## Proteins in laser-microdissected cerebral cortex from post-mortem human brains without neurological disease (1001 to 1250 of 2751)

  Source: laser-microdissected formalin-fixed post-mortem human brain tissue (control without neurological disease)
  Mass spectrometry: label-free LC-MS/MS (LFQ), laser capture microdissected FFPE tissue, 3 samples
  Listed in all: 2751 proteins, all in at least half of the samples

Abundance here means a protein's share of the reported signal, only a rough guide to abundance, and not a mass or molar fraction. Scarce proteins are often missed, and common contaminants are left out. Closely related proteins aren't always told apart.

  HSD17B10 (3-hydroxyacyl-CoA dehydrogenase type-2) — 0.012%
  TRIM2 (Tripartite motif-containing protein 2) — 0.012%
  RAD23B (UV excision repair protein RAD23 homolog B) — 0.012%
  STX7 (Syntaxin-7) — 0.012%
  HMGB1/HMGB1P1 (High mobility group protein B1) — 0.012%
  PHACTR1 (Phosphatase and actin regulator 1) — 0.012%
  ENPP6 (Glycerophosphocholine cholinephosphodiesterase ENPP6) — 0.012%
  UBE2V2 (Ubiquitin-conjugating enzyme E2 variant 2) — 0.012%
  TMED10 (Transmembrane emp24 domain-containing protein 10) — 0.012%
  TXNDC17 (Thioredoxin domain-containing protein 17) — 0.012%
  PALS2 (Protein PALS2) — 0.012%
  LONP1 (Lon protease homolog, mitochondrial) — 0.012%
  PABPC1 (Polyadenylate-binding protein 1) — 0.012%
  GPM6B (Neuronal membrane glycoprotein M6-b) — 0.012%
  MFN2 (Mitofusin-2) — 0.012%
  ARF4 (ADP-ribosylation factor 4) — 0.012%
  HSDL2 (Hydroxysteroid dehydrogenase-like protein 2) — 0.012%
  MEAK7 (MTOR-associated protein MEAK7) — 0.012%
  RPL26/RPL26L1 (Large ribosomal subunit protein uL24) — 0.012%
  PLXNB2 (Plexin-B2) — 0.012%
  GARS1 (Glycine--tRNA ligase) — 0.012%
  CMAS (N-acylneuraminate cytidylyltransferase) — 0.012%
  CEPT1 (Choline/ethanolaminephosphotransferase 1) — 0.012%
  TMEM11 (Transmembrane protein 11, mitochondrial) — 0.012%
  RPL18A (Large ribosomal subunit protein eL20) — 0.012%
  TBCA (Tubulin-specific chaperone A) — 0.012%
  ATP6V0D2 (V-type proton ATPase subunit d 2) — 0.012%
  PGM1 (Phosphoglucomutase-1) — 0.012%
  KCTD16 (BTB/POZ domain-containing protein KCTD16) — 0.012%
  SRCIN1 (SRC kinase signaling inhibitor 1) — 0.012%
  PSMD6 (26S proteasome non-ATPase regulatory subunit 6) — 0.012%
  RPL34 (Large ribosomal subunit protein eL34) — 0.012%
  NECAP1 (Adaptin ear-binding coat-associated protein 1) — 0.012%
  S100A9 (Protein S100-A9) — 0.012%
  PGAM5 (Serine/threonine-protein phosphatase PGAM5, mitochondrial) — 0.012%
  RPS6 (Small ribosomal subunit protein eS6) — 0.012%
  PSMB5 (Proteasome subunit beta type-5) — 0.012%
  PSMD2 (26S proteasome non-ATPase regulatory subunit 2) — 0.012%
  DPP10 (Inactive dipeptidyl peptidase 10) — 0.012%
  FHL1 (Four and a half LIM domains protein 1) — 0.012%
  COPS4 (COP9 signalosome complex subunit 4) — 0.012%
  MYADM (Myeloid-associated differentiation marker) — 0.012%
  DYNC1LI1 (Cytoplasmic dynein 1 light intermediate chain 1) — 0.012%
  RHOG (Rho-related GTP-binding protein RhoG) — 0.012%
  PDIA6 (Protein disulfide-isomerase A6) — 0.012%
  FARP1 (FERM, ARHGEF and pleckstrin domain-containing protein 1) — 0.012%
  OAT (Ornithine aminotransferase, mitochondrial) — 0.012%
  PTPRN2 (Receptor-type tyrosine-protein phosphatase N2) — 0.012%
  DHX9 (ATP-dependent RNA helicase A) — 0.012%
  UNC13A (Protein unc-13 homolog A) — 0.012%
  DIRAS2 (GTP-binding protein Di-Ras2) — 0.012%
  RPS12 (Small ribosomal subunit protein eS12) — 0.012%
  STX12 (Syntaxin-12) — 0.011%
  SNRPD2 (Small nuclear ribonucleoprotein Sm D2) — 0.011%
  RPS15A (Small ribosomal subunit protein uS8) — 0.011%
  TFAM (Transcription factor A, mitochondrial) — 0.011%
  LAMB2 (Laminin subunit beta-2) — 0.011%
  ACAA2 (3-ketoacyl-CoA thiolase, mitochondrial) — 0.011%
  AKAP12 (A-kinase anchor protein 12) — 0.011%
  FYN (Tyrosine-protein kinase Fyn) — 0.011%
  CRAT (Carnitine O-acetyltransferase) — 0.011%
  SNX12 (Sorting nexin-12) — 0.011%
  FAM162A (Protein FAM162A) — 0.011%
  SLC44A1 (Choline transporter-like protein 1) — 0.011%
  ARHGEF2 (Rho guanine nucleotide exchange factor 2) — 0.011%
  MAT2B (Methionine adenosyltransferase 2 subunit beta) — 0.011%
  P2RY12 (P2Y purinoceptor 12) — 0.011%
  PITPNA (Phosphatidylinositol transfer protein alpha isoform) — 0.011%
  PRKCA (Protein kinase C alpha type) — 0.011%
  ENDOD1 (Endonuclease domain-containing 1 protein) — 0.011%
  LHPP (Phospholysine phosphohistidine inorganic pyrophosphate phosphatase) — 0.011%
  MCTS1/MCTS2 (Malignant T-cell-amplified sequence 1) — 0.011%
  GRPEL1 (GrpE protein homolog 1, mitochondrial) — 0.011%
  RGS7 (Regulator of G-protein signaling 7) — 0.011%
  DBT (Lipoamide acyltransferase component of branched-chain alpha-keto acid dehydrogenase complex, mitochondrial) — 0.011%
  CFL2 (Cofilin-2) — 0.011%
  FDPS (Farnesyl pyrophosphate synthase) — 0.011%
  CAMK1D (Calcium/calmodulin-dependent protein kinase type 1D) — 0.011%
  MPP2 (MAGUK p55 subfamily member 2) — 0.011%
  SLIRP (SRA stem-loop-interacting RNA-binding protein, mitochondrial) — 0.011%
  SH3GL1 (Endophilin-A2) — 0.011%
  STUM (Protein stum homolog) — 0.011%
  SERPINA1 (Alpha-1-antitrypsin) — 0.011%
  CAT (Catalase) — 0.011%
  CMPK1 (UMP-CMP kinase) — 0.011%
  OCIAD1 (OCIA domain-containing protein 1) — 0.011%
  COL4A1 (Collagen alpha-1(IV) chain) — 0.011%
  PAICS (Bifunctional phosphoribosylaminoimidazole carboxylase/phosphoribosylaminoimidazole succinocarboxamide synthetase) — 0.011%
  VGF (Neurosecretory protein VGF) — 0.011%
  DNAJA1 (DnaJ homolog subfamily A member 1) — 0.011%
  ARFGAP1 (ADP-ribosylation factor GTPase-activating protein 1) — 0.011%
  SLC8A1 (Sodium/calcium exchanger 1) — 0.011%
  PSMB3 (Proteasome subunit beta type-3) — 0.011%
  PDCD5 (Programmed cell death protein 5) — 0.011%
  PSMA4 (Proteasome subunit alpha type-4) — 0.011%
  UBE2M (NEDD8-conjugating enzyme Ubc12) — 0.011%
  TPRG1L (Tumor protein p63-regulated gene 1-like protein) — 0.011%
  PPM1H (Protein phosphatase 1H) — 0.011%
  CARMIL2 (Capping protein, Arp2/3 and myosin-I linker protein 2) — 0.011%
  AP3M2 (AP-3 complex subunit mu-2) — 0.011%
  DCLK2 (Serine/threonine-protein kinase DCLK2) — 0.011%
  PPIB (Peptidyl-prolyl cis-trans isomerase B) — 0.011%
  RPL27 (Large ribosomal subunit protein eL27) — 0.011%
  ITGA2 (Integrin alpha-2) — 0.011%
  GPD1L (Glycerol-3-phosphate dehydrogenase 1-like protein) — 0.011%
  HIBADH (3-hydroxyisobutyrate dehydrogenase, mitochondrial) — 0.011%
  IGHA1 (Immunoglobulin heavy constant alpha 1) — 0.011%
  SULT4A1 (Sulfotransferase 4A1) — 0.011%
  TOM1 (Target of Myb1 membrane trafficking protein) — 0.011%
  TXNL1 (Thioredoxin-like protein 1) — 0.011%
  RPS3A (Small ribosomal subunit protein eS1) — 0.011%
  CAPZA1 (F-actin-capping protein subunit alpha-1) — 0.011%
  WDR13 (WD repeat-containing protein 13) — 0.011%
  HSPA12B (Heat shock 70 kDa protein 12B) — 0.011%
  IPO5 (Importin-5) — 0.011%
  LTA4H (Leukotriene A-4 hydrolase) — 0.011%
  NT5DC3 (5'-nucleotidase domain-containing protein 3) — 0.011%
  RTCB (RNA-splicing ligase RtcB homolog) — 0.011%
  RPLP1 (Large ribosomal subunit protein P1) — 0.011%
  PRKCE (Protein kinase C epsilon type) — 0.011%
  PSMB4 (Proteasome subunit beta type-4) — 0.011%
  ERC2/ERC1 (ERC protein 2) — 0.011%
  MAPK10/MAPK8 (Mitogen-activated protein kinase 10) — 0.011%
  CRACDL (CRACD-like protein) — 0.011%
  SERPINA3 (Alpha-1-antichymotrypsin) — 0.01%
  HADH (Hydroxyacyl-coenzyme A dehydrogenase, mitochondrial) — 0.01%
  CYB5R1 (NADH-cytochrome b5 reductase 1) — 0.01%
  RPS28 (Small ribosomal subunit protein eS28) — 0.01%
  FGB (Fibrinogen beta chain) — 0.01%
  SPARCL1 (SPARC-like protein 1) — 0.01%
  CAMK2G (Calcium/calmodulin-dependent protein kinase type II subunit gamma) — 0.01%
  PSMC2 (26S proteasome regulatory subunit 7) — 0.01%
  CPE (Carboxypeptidase E) — 0.01%
  TF (Serotransferrin) — 0.01%
  EEF1D (Elongation factor 1-delta) — 0.01%
  NDUFB1 (NADH dehydrogenase [ubiquinone] 1 beta subcomplex subunit 1) — 0.01%
  PIP4K2A (Phosphatidylinositol 5-phosphate 4-kinase type-2 alpha) — 0.01%
  GPD1 (Glycerol-3-phosphate dehydrogenase [NAD(+)], cytoplasmic) — 0.01%
  LGI1 (Leucine-rich glioma-inactivated protein 1) — 0.01%
  HSP90AB2P (Putative heat shock protein HSP 90-beta 2) — 0.01%
  UBXN6 (UBX domain-containing protein 6) — 0.01%
  RPS23 (Small ribosomal subunit protein uS12) — 0.01%
  ATAD3A/ATAD3B (ATPase family AAA domain-containing protein 3A) — 0.01%
  SYT12 (Synaptotagmin-12) — 0.01%
  G6PD (Glucose-6-phosphate 1-dehydrogenase) — 0.01%
  DDX39B/DDX39A (Spliceosome RNA helicase DDX39B) — 0.01%
  ME2 (NAD-dependent malic enzyme, mitochondrial) — 0.01%
  RPL28 (Large ribosomal subunit protein eL28) — 0.01%
  SUGP2 (SURP and G-patch domain-containing protein 2) — 0.01%
  PSMC5 (26S proteasome regulatory subunit 8) — 0.01%
  PFDN1 (Prefoldin subunit 1) — 0.01%
  KIF21A (Kinesin-like protein KIF21A) — 0.01%
  MTHFD1 (C-1-tetrahydrofolate synthase, cytoplasmic) — 0.01%
  GPS1 (COP9 signalosome complex subunit 1) — 0.01%
  NAXD (ATP-dependent (S)-NAD(P)H-hydrate dehydratase) — 0.01%
  PDCD6IP (Programmed cell death 6-interacting protein) — 0.01%
  CTSB (Cathepsin B) — 0.01%
  COTL1 (Coactosin-like protein) — 0.01%
  GRIA3 (Glutamate receptor 3) — 0.01%
  TINAGL1 (Tubulointerstitial nephritis antigen-like) — 0.01%
  PSPC1 (Paraspeckle component 1) — 0.01%
  INPP4A (Inositol polyphosphate-4-phosphatase type I A) — 0.01%
  RACK1 (Small ribosomal subunit protein RACK1) — 0.01%
  GNA11 (Guanine nucleotide-binding protein subunit alpha-11) — 0.01%
  ANXA11 (Annexin A11) — 0.01%
  COASY (Bifunctional coenzyme A synthase) — 0.01%
  FXYD6 (FXYD domain-containing ion transport regulator 6) — 0.01%
  CCDC6 (Coiled-coil domain-containing protein 6) — 0.0099%
  PREPL (Prolyl endopeptidase-like) — 0.0099%
  EIF2S1 (Eukaryotic translation initiation factor 2 subunit 1) — 0.0099%
  DCTN3 (Dynactin subunit 3) — 0.0099%
  XRCC5 (X-ray repair cross-complementing protein 5) — 0.0099%
  IARS2 (Isoleucine--tRNA ligase, mitochondrial) — 0.0099%
  PTPRS (Receptor-type tyrosine-protein phosphatase S) — 0.0099%
  PPP2R5E (Serine/threonine-protein phosphatase 2A 56 kDa regulatory subunit epsilon isoform) — 0.0099%
  ARHGEF7 (Rho guanine nucleotide exchange factor 7) — 0.0099%
  LRP1 (Prolow-density lipoprotein receptor-related protein 1) — 0.0098%
  EFHD1 (EF-hand domain-containing protein D1) — 0.0098%
  DDX17 (Probable ATP-dependent RNA helicase DDX17) — 0.0098%
  IGKC (Immunoglobulin kappa constant) — 0.0098%
  MT-ND4 (NADH-ubiquinone oxidoreductase chain 4) — 0.0098%
  UBQLN1 (Ubiquilin-1) — 0.0098%
  MBLAC2 (Acyl-coenzyme A thioesterase MBLAC2) — 0.0098%
  CHCHD6 (MICOS complex subunit MIC25) — 0.0098%
  AIFM1 (Apoptosis-inducing factor 1, mitochondrial) — 0.0098%
  APEH (Acylamino-acid-releasing enzyme) — 0.0098%
  EPHA4 (Ephrin type-A receptor 4) — 0.0097%
  LINGO1 (Leucine-rich repeat and immunoglobulin-like domain-containing nogo receptor-interacting protein 1) — 0.0097%
  RPS8 (Small ribosomal subunit protein eS8) — 0.0097%
  ARRB1 (Beta-arrestin-1) — 0.0097%
  CSDE1 (Cold shock domain-containing protein E1) — 0.0097%
  RAP1GAP (Rap1 GTPase-activating protein 1) — 0.0097%
  LANCL2 (LanC-like protein 2) — 0.0097%
  MGLL (Monoglyceride lipase) — 0.0097%
  AHCYL2 (Adenosylhomocysteinase 3) — 0.0097%
  HSD17B4 (Peroxisomal multifunctional enzyme type 2) — 0.0097%
  PEPD (Xaa-Pro dipeptidase) — 0.0097%
  LAP3 (Cytosol aminopeptidase) — 0.0096%
  NBEA (Neurobeachin) — 0.0096%
  VPS52 (Vacuolar protein sorting-associated protein 52 homolog) — 0.0096%
  PCDH1 (Protocadherin-1) — 0.0095%
  RPL5 (Large ribosomal subunit protein uL18) — 0.0095%
  SBDS (Ribosome maturation protein SBDS) — 0.0095%
  CDS2 (Phosphatidate cytidylyltransferase 2) — 0.0095%
  HYCC2 (Hyccin 2) — 0.0095%
  TTC7B (Tetratricopeptide repeat protein 7B) — 0.0094%
  ADAM23 (Disintegrin and metalloproteinase domain-containing protein 23) — 0.0094%
  TWF2 (Twinfilin-2) — 0.0094%
  SND1 (Staphylococcal nuclease domain-containing protein 1) — 0.0094%
  PA2G4 (Proliferation-associated protein 2G4) — 0.0094%
  RELCH (RAB11-binding protein RELCH) — 0.0094%
  DCTN4 (Dynactin subunit 4) — 0.0094%
  ANK3 (Ankyrin-3) — 0.0094%
  SRSF7 (Serine/arginine-rich splicing factor 7) — 0.0094%
  BLVRA (Biliverdin reductase A) — 0.0094%
  ANKS1B (Ankyrin repeat and sterile alpha motif domain-containing protein 1B) — 0.0094%
  TBCD (Tubulin-specific chaperone D) — 0.0094%
  PCYOX1 (Prenylcysteine oxidase 1) — 0.0094%
  IVD (Isovaleryl-CoA dehydrogenase, mitochondrial) — 0.0094%
  MTCH1 (Mitochondrial carrier homolog 1) — 0.0093%
  ANXA7 (Annexin A7) — 0.0093%
  ESYT1 (Extended synaptotagmin-1) — 0.0093%
  ARL8A (ADP-ribosylation factor-like protein 8A) — 0.0093%
  DLGAP3 (Disks large-associated protein 3) — 0.0093%
  HEBP1 (Heme-binding protein 1) — 0.0093%
  RHEB (GTP-binding protein Rheb) — 0.0093%
  AP1M1 (AP-1 complex subunit mu-1) — 0.0092%
  APBA1 (Amyloid-beta A4 precursor protein-binding family A member 1) — 0.0092%
  CLSTN1 (Calsyntenin-1) — 0.0092%
  GPX4 (Phospholipid hydroperoxide glutathione peroxidase GPX4) — 0.0092%
  MTPN (Myotrophin) — 0.0092%
  ILF2 (Interleukin enhancer-binding factor 2) — 0.0092%
  SCG2 (Secretogranin-2) — 0.0092%
  DLGAP1 (Disks large-associated protein 1) — 0.0091%
  GABRB2 (Gamma-aminobutyric acid receptor subunit beta-2) — 0.0091%
  WBP2 (WW domain-binding protein 2) — 0.0091%
  OGA (Protein O-GlcNAcase) — 0.0091%
  HNRNPH3 (Heterogeneous nuclear ribonucleoprotein H3) — 0.0091%
  PPP3R1 (Calcineurin subunit B type 1) — 0.0091%
  RAB21 (Ras-related protein Rab-21) — 0.0091%
  ANXA2/ANXA2P2 (Annexin A2) — 0.0091%
  FUS (RNA-binding protein FUS) — 0.0091%
  RPS17 (Small ribosomal subunit protein eS17) — 0.0091%
  HAPLN4 (Hyaluronan and proteoglycan link protein 4) — 0.0091%
  ARL3 (ADP-ribosylation factor-like protein 3) — 0.0091%
  PPP2R5D (Serine/threonine-protein phosphatase 2A 56 kDa regulatory subunit delta isoform) — 0.0091%
  DTD1 (D-aminoacyl-tRNA deacylase 1) — 0.009%
  ASS1 (Argininosuccinate synthase) — 0.009%
  MADD (MAP kinase-activating death domain protein) — 0.009%
  RPLP0/RPLP0P6 (Large ribosomal subunit protein uL10) — 0.0089%